## Felis catus NNT (proton-translocating NAD(P)(+) transhydrogenase)

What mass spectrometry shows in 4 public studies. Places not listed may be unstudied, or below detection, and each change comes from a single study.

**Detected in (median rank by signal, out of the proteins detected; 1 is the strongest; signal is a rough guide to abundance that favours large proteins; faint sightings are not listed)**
heart: no. 22 of 530 (1 study)
renal medulla: no. 49 of 2400 (1 study)
renal cortex: no. 140 of 2600 (1 study)
skeletal muscle: no. 440 of 2100 (1 study)
oocytes: no. 1200 of 3200 (1 study)